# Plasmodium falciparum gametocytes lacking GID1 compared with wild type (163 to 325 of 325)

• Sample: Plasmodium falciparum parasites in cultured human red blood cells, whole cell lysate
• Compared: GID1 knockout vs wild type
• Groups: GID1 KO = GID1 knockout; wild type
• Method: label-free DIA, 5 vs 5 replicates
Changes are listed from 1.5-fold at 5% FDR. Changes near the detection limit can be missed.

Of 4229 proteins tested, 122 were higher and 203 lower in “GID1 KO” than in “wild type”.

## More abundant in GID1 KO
• PF3D7_1227600 Uncharacterized protein [Q8I5E2]: 1.6x, 5/5 agree
• PF3D7_0924100 Uncharacterized protein [Q8I2R6]: 1.6x, 5/5 agree
• PF3D7_1327700 Regulator of nonsense transcripts 3B, putative [A0A5K1K8T6]: 1.6x, 5/5 agree
• PF3D7_0218200 SUZ domain-containing protein, putative [C6S3B8]: 1.6x, 5/5 agree
• PF3D7_0828000 RHOMBOID-like protein [A0A5K1K8S0]: 1.6x, 5/5 agree
• PF3D7_0203700 Protein MAK16, putative [A0A143ZWE8]: 1.6x, 5/5 agree
• PF3D7_1449500 AP2 domain transcription factor AP2-O5, putative [Q8IKY0]: 1.6x, 5/5 agree
• PF3D7_1472000 Pre-mRNA-splicing factor ISY1, putative [Q8IKB8]: 1.6x, 5/5 agree
• PF3D7_1469900 Protein MGET [Q8IKD8]: 1.6x, 5/5 agree
• PF3D7_1025000 EF-hand calcium-binding domain-containing protein, putative [Q8IJF4]: 1.6x, 5/5 agree
• PF3D7_1472200 Histone deacetylase, putative [A0A144A4T0]: 1.5x, 5/5 agree
• PF3D7_0616000 Pyridoxal kinase [C6KT01]: 1.5x, 5/5 agree
• PF3D7_1343700 Kelch protein K13 [Q8IDQ2]: 1.5x, 5/5 agree
• PF3D7_0706500 Uncharacterized protein [C0H4L6]: 1.5x, 5/5 agree
• PF3D7_1234400 Microgamete surface protein MiGS, putative [Q8I578]: 1.5x, 5/5 agree
• PF3D7_0916000 Major facilitator superfamily domain-containing protein, putative [Q8I2Z2]: 1.5x, 5/5 agree
• PF3D7_1355800 Splicing factor subunit [C0H5I5]: 1.5x, 5/5 agree
• PF3D7_0713600 Mitochondrial ribosomal protein S5, putative [A0A146M1R1]: 1.5x, 5/5 agree
• PF3D7_0310500 ATP-dependent RNA helicase DHX57, putative [O77360]: 1.5x, 5/5 agree
• PF3D7_0611800 Uncharacterized protein [C6KSW2]: 1.5x, 5/5 agree
• PF3D7_0509900 Nse4_C domain-containing protein [Q8I405]: 1.5x, 5/5 agree
• PF3D7_0606000 Uncharacterized protein [C6KSQ8]: 1.5x, 5/5 agree
• PF3D7_0106200 EF hand domain-containing protein, putative [B9ZSI4]: 1.5x, 5/5 agree
• PF3D7_1334600 MSP7-like protein [C0H5F3]: 1.5x, 5/5 agree
• PF3D7_1428700 Heme/steroid binding domain containing protein, putative [Q8ILH7]: 1.5x, 4/4 agree
• PF3D7_1372100 PRESAN domain-containing protein [C0H5M8]: 1.5x, 5/5 agree
• PF3D7_0525400 7-helix-1 protein [Q8I3L1]: 1.5x, 5/5 agree
• PF3D7_1329500 Uncharacterized protein [A0A5K1K8J1]: 1.5x, 5/5 agree
• PF3D7_0616200 Kinetochore protein NDC80, putative [C6KT03]: 1.5x, 5/5 agree
• PF3D7_1017300.1 Golgi re-assembly stacking protein 1 [C6S3C8]: 1.5x, 5/5 agree
• PF3D7_0303500 Spindle pole body protein, putative [O97225]: 1.5x, 5/5 agree
• PF3D7_0316500 Kinetochore protein NUF2, putative [O77390]: 1.5x, 5/5 agree
• PF3D7_1134600 Zinc finger protein, putative [Q8II18]: 1.5x, 5/5 agree
• PF3D7_0925800 Armadillo repeat protein, putative [Q8I2Q1]: 1.5x, 5/5 agree
• PF3D7_1210400 General transcription factor 3C polypeptide 5, putative [Q8I5U5]: 1.5x, 5/5 agree
• PF3D7_1142100 J domain-containing protein [Q8IHU4]: 1.5x, 5/5 agree
• PF3D7_0719000 Uncharacterized protein [Q8IBR1]: 1.5x, 5/5 agree
• PF3D7_1318300 Uncharacterized protein [Q8IED3]: 1.5x, 5/5 agree
• PF3D7_0621400 Inner membrane complex protein 1j, putative [C6KT52]: 1.5x, 5/5 agree
• PF3D7_1302100 Gamete antigen 27/25 [Q8IEU2]: 1.5x, 5/5 agree
• PF3D7_0323500 Survival motor neuron-like protein [O97304]: 1.5x, 5/5 agree

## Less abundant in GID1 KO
• PF3D7_1463300 DNA polymerase alpha subunit B [Q8IKK3]: 1.9x, 5/5 agree
• PF3D7_1369100 Uncharacterized protein [A0A5K1K9B9]: 1.9x, 4/4 agree
• PF3D7_1455400 Hemolysin III [Q8IKS4]: 1.9x, 5/5 agree
• PF3D7_1358400 Uncharacterized protein [A0A5K1K9A9]: 1.9x, 5/5 agree
• PF3D7_1414700 Ubiquitin carboxyl-terminal hydrolase, putative [Q8ILU9]: 1.8x, 5/5 agree
• PF3D7_0318900 DUF1682 domain-containing protein [O77369]: 1.8x, 5/5 agree
• PF3D7_0509100 Structural maintenance of chromosomes protein 4 [Q8I413]: 1.8x, 5/5 agree
• PF3D7_0323800 Uncharacterized protein [O97306]: 1.8x, 5/5 agree
• PF3D7_0408000 Uncharacterized protein [Q9U0K6]: 1.8x, 3/3 agree
• PF3D7_0517500 UTP--glucose-1-phosphate uridylyltransferase, putative [C0H4E3]: 1.8x, 5/5 agree
• PF3D7_0910900 DNA primase large subunit [C0H531]: 1.8x, 5/5 agree
• PF3D7_0210200 Uncharacterized protein PF3D7_0210200 [O96185]: 1.8x, 5/5 agree
• PF3D7_0917500 J domain-containing protein [Q8I2X8]: 1.8x, 5/5 agree
• PF3D7_0926300 Protein kinase, putative [C0H563]: 1.8x, 5/5 agree
• PF3D7_1340500 DIX domain-containing protein [A0A5K1K8Z6]: 1.8x, 5/5 agree
• PF3D7_1115900 Palmitoyltransferase [Q8IIK6]: 1.8x, 5/5 agree
• PF3D7_1346100 Protein transport protein SEC61 subunit alpha [Q8IDN6]: 1.8x, 5/5 agree
• PF3D7_0625500 Uncharacterized protein [C6KT91]: 1.8x, 5/5 agree
• PF3D7_1247100 Uncharacterized protein [Q8I4W1]: 1.8x, 4/4 agree
• PF3D7_0308300 Uncharacterized protein [O77324]: 1.8x, 5/5 agree
• PF3D7_1220000 Zinc finger protein, putative [Q8I5L2]: 1.8x, 5/5 agree
• PF3D7_0513000 Uncharacterized protein [Q8I3X7]: 1.7x, 5/5 agree
• PF3D7_0314900 Uncharacterized protein [O97264]: 1.7x, 5/5 agree
• PF3D7_1038900 Esterase, putative [Q8IJ22]: 1.7x, 5/5 agree
• PF3D7_1023100 Dynein heavy chain, putative [Q8IJH4]: 1.7x, 5/5 agree
• PF3D7_1458700 Exonuclease V, mitochondrial, putative [Q8IKP4]: 1.7x, 5/5 agree
• PF11_0240 Dynein heavy chain-like protein 2 [Q8IID4]: 1.7x, 5/5 agree
• ENO Enolase [Q8IJN7]: 1.7x, 5/5 agree
• PF3D7_1467000 Magnesium transporter, putative [A0A144A2U1]: 1.7x, 5/5 agree
• PF3D7_0103800 Actin-related protein [Q8I2A2]: 1.7x, 5/5 agree
• PF3D7_1218800 Secreted ookinete protein, putative [Q8I5L9]: 1.7x, 5/5 agree
• PF3D7_0517600 F-actin-capping protein subunit beta [Q8I3T2]: 1.7x, 5/5 agree
• PF3D7_1128300 ATP-dependent 6-phosphofructokinase [Q8II80]: 1.7x, 5/5 agree
• PF3D7_1328100 Proteasome subunit beta [Q8I6T3]: 1.7x, 5/5 agree
• PF3D7_1017900 26S proteasome regulatory subunit p55, putative [Q8IJM0]: 1.7x, 5/5 agree
• PF3D7_1432400 Leucine-rich repeat protein [Q8ILD9]: 1.7x, 5/5 agree
• PF3D7_1007100 Roadblock/LC7 domain-containing protein, putative [C6S3C4]: 1.7x, 5/5 agree
• PF3D7_1021200 Uncharacterized protein [Q8IJJ1]: 1.7x, 5/5 agree
• PF3D7_0212200 Ribosomal protein L12, mitochondrial, putative [O96202]: 1.7x, 5/5 agree
• PF3D7_0905300 Dynein heavy chain, putative [Q8I396]: 1.7x, 5/5 agree
• PF3D7_1315100 Serine/threonine protein kinase PK9 [Q8IEG4]: 1.7x, 5/5 agree
• PF3D7_0618600 Rhomboid protease ROM10 [C6KT26]: 1.7x, 5/5 agree
• PF3D7_1242900 Mitochondrial import inner membrane translocase subunit TIM13, putative [Q8I500]: 1.6x, 5/5 agree
• PF3D7_0523400 DnaJ protein, putative [Q8I3N0]: 1.6x, 5/5 agree
• PF3D7_0219100 Saccharopine dehydrogenase, putative [O96268]: 1.6x, 5/5 agree
• PF3D7_1329300 Chromatin assembly factor 1 subunit B, putative [Q8IE52]: 1.6x, 5/5 agree
• CDPK2 Calcium-dependent protein kinase 2 [Q8ICR0]: 1.6x, 5/5 agree
• PF3D7_0821800 Protein transport protein Sec61 subunit beta [C0H4W6]: 1.6x, 5/5 agree
• PF3D7_0216600 MtN3-like protein [O96245]: 1.6x, 5/5 agree
• PF3D7_0514000 Tubulin--tyrosine ligase-like protein 9 [C0H4D8]: 1.6x, 5/5 agree
• PF3D7_1143700 Uncharacterized protein [Q8IHS8]: 1.6x, 5/5 agree
• PF3D7_1316600 Choline-phosphate cytidylyltransferase [Q8IEE9]: 1.6x, 5/5 agree
• PF3D7_1441400 FACT complex subunit SSRP1 [Q8IL56]: 1.6x, 5/5 agree
• PF3D7_0716500 Amine oxidase domain-containing protein [C0H4M9]: 1.6x, 5/5 agree
• PF3D7_0524700 Mitochondrial import receptor subunit TOM22, putative [Q8I3L8]: 1.6x, 5/5 agree
• PF3D7_0515600 HTH OST-type domain-containing protein [Q8I3V2]: 1.6x, 5/5 agree
• PF3D7_0405800 Uncharacterized protein [Q8I1X0]: 1.6x, 5/5 agree
• PF3D7_1324300 Uncharacterized protein [Q8IE74]: 1.6x, 5/5 agree
• PF3D7_0825900 Uncharacterized protein [Q8IB92]: 1.6x, 5/5 agree
• PF3D7_1456500 SCD domain-containing protein [Q8IKR4]: 1.6x, 5/5 agree
• PF3D7_1340800 Mitochondrial pyruvate carrier [Q8IDS8]: 1.6x, 5/5 agree
• PF3D7_1413200 Sperm-specific protein Don juan [Q8ILW2]: 1.6x, 5/5 agree
• PF3D7_1462200 Uncharacterized protein [Q8IKL2]: 1.6x, 5/5 agree
• PF3D7_1410800 Ankyrin-repeat protein, putative [Q8ILY7]: 1.6x, 5/5 agree
• PF3D7_1122600 CFAP65-like ninth Ig-like domain-containing protein [Q8IIE0]: 1.6x, 5/5 agree
• PF3D7_0605300 Aurora kinase [C6KSQ1]: 1.6x, 5/5 agree
• PF3D7_0108000 Proteasome subunit beta [Q8I261]: 1.6x, 5/5 agree
• PF3D7_0723500 Dynactin subunit 5, putative [Q8IBL8]: 1.6x, 5/5 agree
• PF3D7_1238200 ADF-H domain-containing protein [Q8I541]: 1.6x, 5/5 agree
• PF3D7_1202300 Dynein heavy chain, putative [A0A144A1B4]: 1.6x, 5/5 agree
• tlp1 Thioredoxin-like protein [Q8IKL4]: 1.6x, 5/5 agree
• PF3D7_1109400 Essential nuclear protein 1, putative [Q8IIR2]: 1.6x, 5/5 agree
• PF3D7_1024800 Exported protein 3 [Q8IJF6]: 1.6x, 5/5 agree
• PF3D7_0614900 Uncharacterized protein [C6KSZ0]: 1.6x, 5/5 agree
• PF3D7_0501800 Protein HIRA [Q8I482]: 1.6x, 5/5 agree
• PF3D7_1343400 DNA repair protein RAD5, putative [Q8IDQ5]: 1.6x, 5/5 agree
• PF3D7_1346000 Dynactin subunit 2, putative [Q8IDN7]: 1.6x, 5/5 agree
• PF3D7_0822400 Uncharacterized protein [C0H4W9]: 1.6x, 5/5 agree
• PF3D7_1237100 Uncharacterized protein [Q8I552]: 1.6x, 5/5 agree
• PF3D7_1472600 Protein disulfide-isomerase [Q8IKB2]: 1.6x, 5/5 agree
• IscU Iron-sulfur cluster assembly protein IscU [Q8IKT4]: 1.6x, 5/5 agree
• PF3D7_1420900 Mannose-1-phosphate guanyltransferase, putative [Q8ILP1]: 1.6x, 5/5 agree
• PF3D7_1432300 Importin N-terminal domain-containing protein [Q8ILE0]: 1.6x, 5/5 agree
• PF3D7_1025500 Dynein_C domain-containing protein [Q8IJE8]: 1.6x, 5/5 agree
• PF3D7_0617600 Stevor [C6KT16]: 1.6x, 5/5 agree
• PF3D7_0909100 Uncharacterized protein [C0H528]: 1.6x, 5/5 agree
• PF3D7_0108400.1 Mitochondrial carrier protein, putative [B9ZSI7]: 1.6x, 5/5 agree
• PF3D7_1011200.1 BET1-like protein, putative [Q8IJT3]: 1.6x, 5/5 agree
• PF3D7_1402300 26S proteasome regulatory subunit RPN6 [Q8IM66]: 1.6x, 5/5 agree
• PF3D7_0931800 Proteasome subunit beta type-6, putative [Q8I0U7]: 1.6x, 5/5 agree
• PF3D7_1012700 Protein-serine/threonine phosphatase [Q8IJR8]: 1.6x, 5/5 agree
• PF3D7_0820600 Uncharacterized protein [Q8IB41]: 1.5x, 5/5 agree
• PF3D7_1457800 Uncharacterized protein [Q8IKQ2]: 1.5x, 5/5 agree
• PF3D7_1111600 Endonuclease/exonuclease/phosphatase family protein, putative [A0A143ZZC6]: 1.5x, 5/5 agree
• PF3D7_0308000 DNA polymerase delta small subunit, putative [O77321]: 1.5x, 5/5 agree
• PF3D7_1425300 Uncharacterized protein [A0A144A3H3]: 1.5x, 5/5 agree
• PF3D7_1436100 Potassium channel domain-containing protein [Q8ILA3]: 1.5x, 5/5 agree
• PF3D7_1246700 Pyrid_ox_like domain-containing protein [Q8I4W5]: 1.5x, 5/5 agree
• PF3D7_1368700 Mitochondrial carrier protein, putative [Q8ID23]: 1.5x, 5/5 agree
• PF3D7_0713500 Uncharacterized protein [Q8IBW2]: 1.5x, 5/5 agree
• PF3D7_1005700 Peptidase, putative [Q8IJY3]: 1.5x, 5/5 agree
• PF3D7_0904800 Replication protein A1, small [Q8I3A1]: 1.5x, 5/5 agree
• PF3D7_0319800 Uncharacterized protein [O97280]: 1.5x, 5/5 agree
• PF3D7_1232900 Nucleotidyltransferase, putative [A0A144A2R0]: 1.5x, 5/5 agree
• MAL7P1.162 Dynein heavy chain-like protein 1 [Q8IBG1]: 1.5x, 5/5 agree
• PF3D7_1206500 Tat binding protein 1(TBP-1)-interacting protein, putative [Q8I5Y0]: 1.5x, 5/5 agree
• PF3D7_1403000 Uncharacterized protein [Q8IM61]: 1.5x, 5/5 agree
• PF3D7_1426500 ABC transporter G family member 2 [Q8ILJ9]: 1.5x, 5/5 agree
• PF3D7_0419200 Protein transport protein GOT1, putative [Q8I1P5]: 1.5x, 5/5 agree
• PF3D7_0829600 Early transcribed membrane protein 8 [C0H4Z2]: 1.5x, 5/5 agree
• PF3D7_0512800 Uncharacterized protein [Q8I3X9]: 1.5x, 5/5 agree
• PF3D7_0415200 Uncharacterized protein [Q8I1T6]: 1.5x, 5/5 agree
• PF3D7_0630600 DUF4205 domain-containing protein [C6KTE1]: 1.5x, 5/5 agree
• PF3D7_0907700 Proteasome activator 28 subunit beta, putative [Q8I374]: 1.5x, 5/5 agree
• PF3D7_1238400 Uncharacterized protein [A0A144A160]: 1.5x, 5/5 agree
• PF3D7_0321200 GlcNAc-1-P transferase [O97321]: 1.5x, 5/5 agree
• PF3D7_1237000 SUMO-activating enzyme subunit [Q8I553]: 1.5x, 5/5 agree
• PF3D7_1020100 Dynein light chain roadblock [C6S3D2]: 1.5x, 5/5 agree
• PF3D7_0608500 Proteasome subunit alpha type-2, putative [C6KST3]: 1.5x, 5/5 agree
• SODB Superoxide dismutase [Fe] [Q8IAY6]: 1.5x, 5/5 agree
• PF3D7_1215000 Thioredoxin peroxidase 2 [Q8I5Q6]: 1.5x, 5/5 agree
• PF3D7_0609500 VWFA domain-containing protein [C6KSU2]: 1.5x, 5/5 agree